## Arabidopsis thaliana 2Fe-2S ferredoxin-like superfamily protein (At4g32590)

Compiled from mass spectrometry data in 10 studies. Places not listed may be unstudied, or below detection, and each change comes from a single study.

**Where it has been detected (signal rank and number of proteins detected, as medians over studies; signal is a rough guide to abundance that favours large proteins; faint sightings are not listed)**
leaf [no. 1400 of 3200 (2 studies, 940 to 1800)]
seedling [no. 1900 of 5500 (4 studies, 1100 to 2300)]
whole plant [no. 4100 of 10000 (1 study)]

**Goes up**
pNHP1 line vs wild type, in leaves of 28-day-old Arabidopsis thaliana plants: 1.6x (n=3)

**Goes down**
ciaf1-1 mutant vs wild type Col-0, in leaves of mature rosette of Arabidopsis thaliana: 1.6x (n=2)
var1-1 mutant vs wild type, under cold stress at 12 °C, in whole Arabidopsis thaliana plants: 2.1x (n=3)
nitrogen starvation vs control with nitrogen, in atg5 knockout, in Arabidopsis thaliana plants: quantified only in atg5 control (n=4)
nitrogen starvation vs control with nitrogen, in atg7 knockout, in Arabidopsis thaliana plants: quantified only in atg7 control (n=4)